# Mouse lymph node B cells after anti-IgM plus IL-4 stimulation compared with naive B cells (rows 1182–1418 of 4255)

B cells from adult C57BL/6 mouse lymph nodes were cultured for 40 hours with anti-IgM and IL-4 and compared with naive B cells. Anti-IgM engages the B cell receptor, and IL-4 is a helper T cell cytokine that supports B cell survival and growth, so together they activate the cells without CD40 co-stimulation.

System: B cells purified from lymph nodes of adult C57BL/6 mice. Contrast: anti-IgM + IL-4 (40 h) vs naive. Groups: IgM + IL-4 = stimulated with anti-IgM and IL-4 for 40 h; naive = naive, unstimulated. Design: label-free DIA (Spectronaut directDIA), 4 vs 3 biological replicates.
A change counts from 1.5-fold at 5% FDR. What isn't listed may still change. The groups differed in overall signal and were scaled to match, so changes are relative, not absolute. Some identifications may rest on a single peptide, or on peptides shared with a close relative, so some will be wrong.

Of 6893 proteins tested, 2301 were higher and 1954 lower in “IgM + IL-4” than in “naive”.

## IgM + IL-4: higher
Gene	Description	Fold change	Consistent replicates
Lpcat4	Lysophospholipid acyltransferase LPCAT4	4.3x	4/4
Nmt2	Glycylpeptide N-tetradecanoyltransferase 2	4.3x	4/4
Fbxl6	F-box/LRR-repeat protein 6	4.3x	4/4
Foxk2	Forkhead box protein K2	4.3x	4/4
Mrps18c	Small ribosomal subunit protein bS18m	4.3x	4/4
Carmil1	F-actin-uncapping protein LRRC16A	4.3x	4/4
Slx4	Structure-specific endonuclease subunit SLX4	4.3x	4/4
Shmt1	Serine hydroxymethyltransferase, cytosolic	4.3x	4/4
Rlf	A2A7Rearranged L-myc fusion sequence	4.3x	4/4
Gpbp1l1	Vasculin-like protein 1	4.2x	4/4
Clasp1	CLIP-associating protein 1	4.2x	4/4
Stim2	Stromal interaction molecule 2	4.2x	4/4
Q91WE4	UPF0729 protein C18orf32 homolog	4.2x	4/4
G3bp2	Ras GTPase-activating protein-binding protein 2	4.2x	4/4
Larp4b	La-related protein 4B	4.2x	4/4
Fasn	Fatty acid synthase	4.2x	4/4
Dnmt1	DNA (cytosine-5)-methyltransferase 1	4.2x	4/4
Rpl7	Large ribosomal subunit protein uL30	4.2x	4/4
Atrip	ATR-interacting protein	4.2x	4/4
Pc	Pyruvate carboxylase, mitochondrial	4.2x	4/4
Slc30a1	Proton-coupled zinc antiporter SLC30A1	4.2x	4/4
Pelo	Protein pelota homolog	4.2x	4/4
Bzw2	eIF5-mimic protein 1	4.1x	4/4
Gpcpd1	Glycerophosphocholine phosphodiesterase GPCPD1	4.1x	4/4
Dhrsx	Polyprenol dehydrogenase	4.1x	4/4
Gca	Grancalcin	4.1x	4/4
Lactb2	Endoribonuclease LACTB2	4.1x	4/4
Ipo11	Importin-11	4.1x	4/4
Amfr	E3 ubiquitin-protein ligase AMFR	4.1x	4/4
E2f4	Transcription factor E2F4	4.1x	4/4
Fam98a	Protein FAM98A	4.1x	4/4
Nsdhl	Sterol-4-alpha-carboxylate 3-dehydrogenase, decarboxylating	4.1x	4/4
Npc2	NPC intracellular cholesterol transporter 2	4.1x	4/4
Srgap2	SLIT-ROBO Rho GTPase-activating protein 2	4.1x	4/4
Mutyh	Adenine DNA glycosylase	4.1x	4/4
Msto1	Protein misato homolog 1	4.1x	4/4
Eef1b	Elongation factor 1-beta	4.1x	4/4
Sco2	Protein SCO2 homolog, mitochondrial	4.1x	4/4
Ddx54	ATP-dependent RNA helicase DDX54	4.1x	4/4
Cebpz	CCAAT/enhancer-binding protein zeta	4x	4/4
Yeats2	YEATS domain-containing protein 2	4x	4/4
Slc7a1	High affinity cationic amino acid transporter 1	4x	4/4
Gphn	Gephyrin	4x	4/4
Slc4a7	Sodium bicarbonate cotransporter 3	4x	4/4
Ngrn	Neugrin	4x	4/4
Gfm1	Elongation factor G, mitochondrial	4x	4/4
Ppat	Amidophosphoribosyltransferase	4x	4/4
Nek6	Serine/threonine-protein kinase Nek6	4x	4/4
Mbnl3	Muscleblind-like protein 3	4x	4/4
Mipep	Mitochondrial intermediate peptidase	4x	4/4
Katnb1	Katanin p80 WD40 repeat-containing subunit B1	4x	4/4
Rab11fip1	Rab11 family-interacting protein 1	4x	4/4
Ipo4	Importin-4	4x	4/4
Ppan	Suppressor of SWI4 1 homolog	4x	4/4
Cdc123	Translation initiation factor eIF2 assembly protein	4x	4/4
Gtf2e2	General transcription factor IIE subunit 2	4x	4/4
Cop1	E3 ubiquitin-protein ligase COP1	4x	4/4
Coa3	Cytochrome c oxidase assembly factor 3 homolog, mitochondrial	4x	4/4
Usp22	Ubiquitin carboxyl-terminal hydrolase 22	4x	4/4
Gemin4	Q3Gem-associated protein 4	4x	4/4
Lnpk	Endoplasmic reticulum junction formation protein lunapark	4x	4/4
Rnf115	E3 ubiquitin-protein ligase RNF115	4x	4/4
Naa25	N-alpha-acetyltransferase 25, NatB auxiliary subunit	4x	4/4
Tmem41b	Transmembrane protein 41B	4x	4/4
Zmym1	A2A7Zinc finger, MYM domain containing 1	4x	4/4
Snupn	Snurportin-1	4x	4/4
Ankib1	Ankyrin repeat and IBR domain-containing protein 1	3.9x	4/4
Pcgf6	Polycomb group RING finger protein 6	3.9x	4/4
Ammecr1	Nuclear protein AMMECR1	3.9x	4/4
Gk	Glycerol kinase	3.9x	4/4
Usp34	Ubiquitin carboxyl-terminal hydrolase 34	3.9x	4/4
Rdh11	Retinol dehydrogenase 11	3.9x	4/4
Nudc	Nuclear migration protein nudC	3.9x	4/4
Pnkd	Probable thioesterase PNKD	3.9x	4/4
Snap47	Synaptosomal-associated protein 47	3.9x	4/4
Pgk1	Phosphoglycerate kinase 1	3.9x	4/4
Kpna3	Importin subunit alpha-4	3.9x	4/4
Pex1	Peroxisomal ATPase PEX1	3.9x	4/4
Dennd11	DENN domain-containing protein 11	3.9x	4/4
Cnot4	CCR4-NOT transcription complex subunit 4	3.9x	4/4
Cenpq	Centromere protein Q	3.9x	4/4
Arid3a	AT-rich interactive domain-containing protein 3A	3.9x	4/4
Csrp2	Cysteine and glycine-rich protein 2	3.9x	4/4
Colgalt1	Procollagen galactosyltransferase 1	3.9x	4/4
Abcc1	Multidrug resistance-associated protein 1	3.9x	4/4
Tjp3	Tight junction protein ZO-3	3.8x	4/4
Nop2	28S rRNA (cytosine-C(5))-methyltransferase	3.8x	4/4
Gusb	Beta-glucuronidase	3.8x	4/4
Mterf4	Transcription termination factor 4, mitochondrial	3.8x	4/4
Tex30	Testis-expressed protein 30	3.8x	4/4
Tubb5	Tubulin beta-5 chain	3.8x	4/4
Jmjd6	Bifunctional arginine demethylase and lysyl-hydroxylase JMJD6	3.8x	4/4
Csde1	Cold shock domain-containing protein E1	3.8x	4/4
Trip10	Cdc42-interacting protein 4	3.8x	4/4
Slc38a1	Sodium-coupled neutral amino acid symporter 1	3.8x	4/4
Dhodh	Dihydroorotate dehydrogenase (quinone), mitochondrial	3.8x	4/4
Mllt3	Protein AF-9	3.8x	4/4
Impdh2	Inosine-5'-monophosphate dehydrogenase 2	3.8x	4/4
Hbs1l	HBS1-like protein	3.8x	4/4
Sacs	Sacsin	3.8x	4/4
Gsto1	Glutathione S-transferase omega-1	3.8x	4/4
Ccnh	Cyclin-H	3.8x	4/4
Gtf2e1	General transcription factor IIE subunit 1	3.8x	4/4
Asb6	Ankyrin repeat and SOCS box protein 6	3.8x	4/4
Ogfod1	Prolyl 3-hydroxylase OGFOD1	3.8x	4/4
Pfdn5	Prefoldin subunit 5	3.8x	4/4
Stambp	STAM-binding protein	3.7x	4/4
Uck2	Uridine-cytidine kinase 2	3.7x	4/4
Erc1	ELKS/Rab6-interacting/CAST family member 1	3.7x	4/4
Cad	Multifunctional protein CAD	3.7x	4/4
Usp32	Ubiquitin carboxyl-terminal hydrolase 32	3.7x	4/4
Ttf1	Transcription termination factor 1	3.7x	4/4
Asnsd1	Asparagine synthetase domain-containing protein 1	3.7x	4/4
Ube2d3	Ubiquitin-conjugating enzyme E2 D3	3.7x	3/3
Tmem167a	Protein kish-A	3.7x	4/4
Txn	Thioredoxin	3.7x	4/4
Polr3h	DNA-directed RNA polymerase III subunit RPC8	3.7x	4/4
Chchd4	Mitochondrial intermembrane space import and assembly protein 40	3.7x	4/4
Kdm8	Bifunctional peptidase and arginyl-hydroxylase JMJD5	3.7x	4/4

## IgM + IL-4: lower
Gene	Description	Fold change	Consistent replicates
Acss2	Acetyl-coenzyme A synthetase, cytoplasmic	4.4x	4/4
Dapk3	Death-associated protein kinase 3	4.4x	4/4
Sfxn2	Sideroflexin-2	4.4x	4/4
Slc27a4	Long-chain fatty acid transport protein 4	4.4x	4/4
Acot2	Acyl-coenzyme A thioesterase 2, mitochondrial	4.4x	4/4
Rras	Ras-related protein R-Ras	4.4x	4/4
Hmces	Abasic site processing protein HMCES	4.4x	4/4
Mdh1	Malate dehydrogenase, cytoplasmic	4.4x	4/4
Ighv1-69	A0A075B5Immunoglobulin heavy variable 1-69	4.4x	4/4
Tprkb	EKC/KEOPS complex subunit Tprkb	4.4x	4/4
Lactb	Serine beta-lactamase-like protein LACTB, mitochondrial	4.3x	4/4
Map3k3	Mitogen-activated protein kinase kinase kinase 3	4.3x	4/4
Pfkfb4	6-phosphofructo-2-kinase/fructose-2,6-bisphosphatase 4	4.3x	4/4
Rrad	GTP-binding protein RAD	4.3x	3/3
Lmnb1	Lamin-B1	4.3x	4/4
Rassf5	Ras association domain-containing protein 5	4.3x	4/4
H1-0	Histone H1.0	4.3x	4/4
Mob3a	MOB kinase activator 3A	4.3x	4/4
Pip4k2a	Phosphatidylinositol 5-phosphate 4-kinase type-2 alpha	4.3x	4/4
Inpp5e	Phosphatidylinositol polyphosphate 5-phosphatase type IV	4.3x	4/4
Flna	Filamin-A	4.3x	4/4
Tmsb10	Thymosin beta-10	4.3x	4/4
Ezr	Ezrin	4.3x	4/4
Fam53c	Protein FAM53C	4.2x	3/3
Acaa2	3-ketoacyl-CoA thiolase, mitochondrial	4.2x	4/4
Rmnd1	Required for meiotic nuclear division protein 1 homolog	4.2x	3/3
Rprd1b	Regulation of nuclear pre-mRNA domain-containing protein 1B	4.2x	4/4
Thap11	THAP domain-containing protein 11	4.2x	4/4
Cant1	Soluble calcium-activated nucleotidase 1	4.2x	4/4
Hmga1	High mobility group protein HMG-I/HMG-Y	4.2x	4/4
Cbx1	Chromobox protein homolog 1	4.2x	4/4
Tmppe	D3Transmembrane protein with metallophosphoesterase domain	4.2x	4/4
Ubac2	Ubiquitin-associated domain-containing protein 2	4.2x	4/4
Ulk3	Serine/threonine-protein kinase ULK3	4.2x	4/4
Fcgr2	Low affinity immunoglobulin gamma Fc region receptor II	4.2x	4/4
Prkd2	Serine/threonine-protein kinase D2	4.1x	4/4
Ablim1	Actin-binding LIM protein 1	4.1x	4/4
Atp2a3	Sarcoplasmic/endoplasmic reticulum calcium ATPase 3	4.1x	4/4
Prdx5	Peroxiredoxin-5, mitochondrial	4.1x	4/4
Hsdl1	Inactive hydroxysteroid dehydrogenase-like protein 1	4.1x	4/4
Arhgap25	Rho GTPase-activating protein 25	4.1x	4/4
Nin	Ninein	4.1x	4/4
Lrch4	Leucine-rich repeat and calponin homology domain-containing protein 4	4.1x	4/4
Cmas	N-acylneuraminate cytidylyltransferase	4.1x	4/4
Cblb	E3 ubiquitin-protein ligase CBL-B	4.1x	4/4
Cep128	Centrosomal protein of 128 kDa	4.1x	3/3
Slc25a24	Mitochondrial adenyl nucleotide antiporter SLC25A24	4.1x	4/4
Fn3krp	Ketosamine-3-kinase	4.1x	4/4
Sla	Src-like-adapter	4.1x	4/4
Dpp4	Dipeptidyl peptidase 4	4.1x	4/4
Ano10	Anoctamin-10	4.1x	4/4
Mterf2	Transcription termination factor 2, mitochondrial	4x	4/4
Tp53rkb	EKC/KEOPS complex subunit Tp53rkb	4x	4/4
Gimap4	GTPase IMAP family member 4	4x	4/4
Ccdc90b	Coiled-coil domain-containing protein 90B, mitochondrial	4x	4/4
Fgd2	FYVE, RhoGEF and PH domain-containing protein 2	4x	4/4
Ncf4	Neutrophil cytosol factor 4	4x	4/4
Stk11ip	Serine/threonine-protein kinase 11-interacting protein	4x	4/4
Gpx1	Glutathione peroxidase 1	4x	4/4
Tbc1d10c	Carabin	4x	4/4
Uba7	Ubiquitin-like modifier-activating enzyme 7	4x	4/4
Abraxas1	BRCA1-A complex subunit Abraxas 1	4x	4/4
Dglucy	D-glutamate cyclase, mitochondrial	4x	4/4
Trim59	Tripartite motif-containing protein 59	4x	4/4
Plgrkt	Plasminogen receptor (KT)	4x	4/4
Dgat1	Diacylglycerol O-acyltransferase 1	4x	4/4
Ralgps2	Ras-specific guanine nucleotide-releasing factor RalGPS2	4x	4/4
P01786	Ig heavy chain V region MOPC 47A	4x	4/4
H1-5	Histone H1.5	4x	4/4
Ostf1	Osteoclast-stimulating factor 1	3.9x	4/4
Vkorc1	Vitamin K epoxide reductase complex subunit 1	3.9x	4/4
Xaf1	XIAP-associated factor 1	3.9x	4/4
Smap2	Stromal membrane-associated protein 2	3.9x	4/4
Stk10	Serine/threonine-protein kinase 10	3.9x	4/4
Ctsh	Pro-cathepsin H	3.9x	4/4
Foxj2	Forkhead box protein J2	3.9x	3/3
Them6	Protein THEM6	3.9x	4/4
Abhd14b	Putative protein-lysine deacylase ABHD14B	3.9x	4/4
Rab6b	Ras-related protein Rab-6B	3.9x	4/4
H3c1	Histone H3.1	3.9x	4/4
Chd2	Chromodomain-helicase-DNA-binding protein 2	3.9x	4/4
Fam32a	Protein FAM32A	3.9x	4/4
Ppp1r18	Phostensin	3.9x	4/4
Cyth1	Cytohesin-1	3.9x	4/4
Sord	Sorbitol dehydrogenase	3.9x	4/4
Kansl2	KAT8 regulatory NSL complex subunit 2	3.8x	4/4
Ets1	Protein C-ets-1	3.8x	4/4
Prdm1	PR domain zinc finger protein 1	3.8x	3/3
Ccdc127	Coiled-coil domain-containing protein 127	3.8x	4/4
Anxa5	Annexin A5	3.8x	4/4
Proser1	Proline and serine-rich protein 1	3.8x	4/4
Cobll1	Cordon-bleu protein-like 1	3.8x	4/4
Nudt16	U8 snoRNA-decapping enzyme	3.8x	4/4
Gtpbp3	5-taurinomethyluridine-[tRNA] synthase subunit GTPB3, mitochondrial	3.8x	4/4
Ddx59	Probable ATP-dependent RNA helicase DDX59	3.8x	4/4
Cryl1	Lambda-crystallin homolog	3.8x	4/4
Nat2	Arylamine N-acetyltransferase 2	3.8x	4/4
Paxx	Protein PAXX	3.8x	4/4
Dcxr	L-xylulose reductase	3.8x	4/4
Usp11	Ubiquitin carboxyl-terminal hydrolase 11	3.7x	4/4
Tuba4a	Tubulin alpha-4A chain	3.7x	4/4
Fchsd1	F-BAR and double SH3 domains protein 1	3.7x	4/4
Dnm3	Dynamin-3	3.7x	4/4
Scly	Selenocysteine lyase	3.7x	4/4
Nipsnap2	Protein NipSnap homolog 2	3.7x	4/4
H1-6	Histone H1t	3.7x	3/3
Hectd3	E3 ubiquitin-protein ligase HECTD3	3.7x	4/4
Taf13	Transcription initiation factor TFIID subunit 13	3.7x	2/2
Rnf169	E3 ubiquitin-protein ligase RNF169	3.7x	4/4
Nucks1	Nuclear ubiquitous casein and cyclin-dependent kinase substrate 1	3.7x	4/4
Csk	Tyrosine-protein kinase CSK	3.7x	4/4
Taldo1	Transaldolase	3.7x	4/4
Anxa11	Annexin A11	3.7x	4/4
Gatd1	Glutamine amidotransferase-like class 1 domain-containing protein 1	3.7x	4/4
Gripap1	GRIP1-associated protein 1	3.7x	4/4
Sun2	SUN domain-containing protein 2	3.7x	4/4
Gdi1	Rab GDP dissociation inhibitor alpha	3.7x	4/4
Myo18a	Unconventional myosin-XVIIIa	3.7x	4/4